**Ovis aries Non-selective voltage-gated ion channel VDAC2 (JEQ12_012997) [A0A835ZJ90]**

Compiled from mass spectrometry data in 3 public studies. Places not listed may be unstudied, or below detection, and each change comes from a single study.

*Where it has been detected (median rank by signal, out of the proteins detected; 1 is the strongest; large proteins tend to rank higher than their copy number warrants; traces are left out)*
lymphatic muscle cells  #130 of 770 (1 study)
liver  #330 of 4800 (1 study)

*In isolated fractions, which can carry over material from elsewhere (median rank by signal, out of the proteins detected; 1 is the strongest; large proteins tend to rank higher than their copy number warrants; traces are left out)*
amniotic epithelial cells, culture medium  #370 of 2400 (1 study)